PE 21:3

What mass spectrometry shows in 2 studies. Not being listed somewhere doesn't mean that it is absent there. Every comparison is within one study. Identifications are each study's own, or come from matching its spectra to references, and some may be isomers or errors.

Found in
- blood plasma (Homo sapiens) | 1 study
- kidney (Mus musculus) | 1 study
- retina (Mus musculus) | 1 study
- sciatic nerve (Mus musculus) | 1 study
- blood plasma (Mus musculus) | 1 study
- blood plasma (Rattus norvegicus) | 1 study